SGN1 (RNA-binding protein SGN1), Saccharomyces cerevisiae

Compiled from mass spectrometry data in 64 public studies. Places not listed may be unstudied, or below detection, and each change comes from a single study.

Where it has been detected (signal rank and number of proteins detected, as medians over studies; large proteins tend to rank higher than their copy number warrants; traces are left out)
colonies | rank 970 of 2500 (1 study)
cultured cells | rank 1500 of 3500 (56 studies, middle half 1300 to 1700)
meiotic cells | rank 1600 of 2600 (1 study)

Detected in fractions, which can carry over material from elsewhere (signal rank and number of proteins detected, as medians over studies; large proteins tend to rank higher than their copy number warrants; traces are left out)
cultured cells, chromatin | rank 950 of 4000 (1 study)
cultured cells, 12,000 g pellet | rank 1000 of 3600 (1 study)

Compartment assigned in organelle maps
cytosol | yeast cells

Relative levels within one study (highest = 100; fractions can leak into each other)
fractions of cultured cells: 6,000 g pellet 100, 3,000 g pellet 98, 12,000 g pellet 85, 1,000 g pellet 81, down to cytosol 9

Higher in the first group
37 °C vs 23 °C in wild type, in mitochondria isolated from Saccharomyces cerevisiae YPH499 cells: quantified only in WT 37 °C (n=4)

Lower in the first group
46 °C for 30 min vs 25 °C, in soluble fraction of Saccharomyces cerevisiae cultures: quantified only in 25 °C (n=3)

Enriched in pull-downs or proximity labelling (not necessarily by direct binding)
HA-PUB1 WT pull-down vs background control pull-down, in anti-HA pull-downs from Saccharomyces cerevisiae cell lysates: 270× (n=5)
HA-PUB1 mutant N pull-down vs background control pull-down, in anti-HA pull-downs from Saccharomyces cerevisiae cell lysates: 23× (n=5)
Dhh1-TAP pull-down vs total extract, in TAP-tag purifications from Saccharomyces cerevisiae cells vs total protein extract of Saccharomyces cerevisiae cells: 14× (n=3)
Lsm1-TAP pull-down vs total extract, in TAP-tag purifications from Saccharomyces cerevisiae cells vs total protein extract of Saccharomyces cerevisiae cells: 10× (n=3)
Pab1-TAP pull-down vs total extract, in TAP-tag purifications from Saccharomyces cerevisiae cells vs total protein extract of Saccharomyces cerevisiae cells: 51× (n=3)
Pat1-TAP pull-down vs total extract, in TAP-tag purifications from Saccharomyces cerevisiae cells vs total protein extract of Saccharomyces cerevisiae cells: 9.7× (n=3)

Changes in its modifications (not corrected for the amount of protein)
S229 phosphorylation (P40561): PKA inhibitor vs untreated, in exponential growth, in Saccharomyces cerevisiae cells grown in SD medium: 3.5× higher (n=3)
S229 phosphorylation (P40561): 8 days of starvation vs exponential growth, both untreated, in Saccharomyces cerevisiae cells grown in SD medium: 1.9× higher (n=3)
S229 phosphorylation (P40561): nitrogen starvation vs exponential growth, wild type, in Saccharomyces cerevisiae wild-type cells grown in synthetic dextrose complete medium: 2.4× higher (n=6)
S229 phosphorylation (P40561): starvation vs exponential growth, in Saccharomyces cerevisiae BY4741 cells: 4.6× higher (n=2)
T42 phosphorylation (P40561): nitrogen starvation vs exponential growth, wild type, in Saccharomyces cerevisiae wild-type cells grown in synthetic dextrose complete medium: 3.2× lower (n=6)